Dcaf7 (DDB1 and CUL4-associated factor 7), Rattus norvegicus

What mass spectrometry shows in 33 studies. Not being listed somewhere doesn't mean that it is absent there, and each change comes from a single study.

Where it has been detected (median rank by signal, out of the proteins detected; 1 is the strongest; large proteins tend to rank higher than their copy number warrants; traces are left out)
  nucleus accumbens; rank 1600 of 5900 (2 studies, 1400 to 1800)
  spinal cord; rank 1700 of 6700 (2 studies, 1600 to 1900)
  spermatids; rank 1500 of 4200 (1 study)
  INS-1E cells; rank 2300 of 10000 (1 study)
  cultured neuronal cells; rank 1900 of 6300 (1 study)
  spermatocytes; rank 1700 of 4300 (1 study)
  R28 cells; rank 1700 of 4200 (1 study)
  medial amygdala; rank 1800 of 4500 (1 study)
  cortical neurons; rank 1900 of 4700 (1 study)
  INS-1 cells; rank 2000 of 5000 (1 study)
  heart primordium; rank 2500 of 7200 (1 study)
  primitive heart tube; rank 2500 of 7100 (1 study)
  PC12 cells; rank 1900 of 3700 (2 studies, 1600 to 2200)
  astrocytes; rank 2000 of 3700 (1 study)
  thymus; rank 2100 of 3800 (1 study)
  frontal cortex; rank 2900 of 6700 (1 study)
  testis; rank 2700 of 5600 (1 study)
  neurointermediate lobe of pituitary; rank 3200 of 7400 (2 studies, 2300 to 4000)
  right atrium; rank 2900 of 5700 (1 study)
  oligodendrocyte precursor cells; rank 2300 of 3400 (1 study)
  NR8383 cells; rank 3100 of 6000 (1 study)
  hippocampus; rank 3000 of 5200 (6 studies, 1900 to 4100)
  cerebellum molecular layer; rank 3000 of 5100 (1 study)
  Sertoli cells; rank 2700 of 4400 (1 study)
  cerebellar white matter; rank 3000 of 4900 (1 study)
  left ventricle; rank 3100 of 5400 (1 study)
  right ventricle; rank 3200 of 5300 (1 study)
  left atrium; rank 3500 of 5600 (1 study)
  bone marrow mesenchymal stromal cells; rank 4000 of 7300 (1 study)
  glomerulus; rank 4200 of 6200 (1 study)

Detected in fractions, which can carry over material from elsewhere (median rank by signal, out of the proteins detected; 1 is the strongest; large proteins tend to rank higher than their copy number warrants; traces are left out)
  INS-1E cells, nucleus; rank 1200 of 9300 (1 study)
  INS-1E cells, cytoplasm; rank 1700 of 6800 (1 study)

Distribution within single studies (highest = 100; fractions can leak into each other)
  fractions of INS-1E cells: nucleus 100, cytoplasm 53, whole 36, membranes 18

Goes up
  membrane-enriched fraction of rat L6 myoblast cell line differentiated into myotubes; 3 days of differentiation vs undifferentiated myoblasts: 1.3x (n=3)

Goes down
  rat INS-1E insulinoma cells; thapsigargin 200 nM (16 h) vs untreated: 1.4x (n=2)
  rat INS-1E insulinoma cells; thapsigargin 200 nM (24 h) vs untreated: 1.5x (n=2)

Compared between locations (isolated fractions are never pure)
  Rattus norvegicus INS-1E cells; membrane fraction vs total lysate: 2.3x lower (n=3)
  Rattus norvegicus INS-1E cells; nucleus vs total lysate: 2.6x higher (n=3)
  Rattus norvegicus; testis vs kidney: 1.9x higher (n=4)